Mus musculus Tex11 (Testis-expressed protein 11)

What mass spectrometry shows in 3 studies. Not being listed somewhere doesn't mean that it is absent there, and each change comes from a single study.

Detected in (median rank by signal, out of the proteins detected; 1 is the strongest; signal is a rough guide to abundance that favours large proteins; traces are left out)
• spermatocytes  #1500 of 7000 (1 study)
• spermatogonia  #3200 of 7300 (1 study)
• testis  #4900 of 8900 (2 studies, 4300 to 5400)

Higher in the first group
• round spermatids vs late diplotene spermatocytes, in sorted male germ cells from mouse testis: quantified only in Round spermatids (n=3)

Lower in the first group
• early pachytene vs zygotene spermatocytes, in sorted male germ cells from mouse testis: 1.9× (n=3)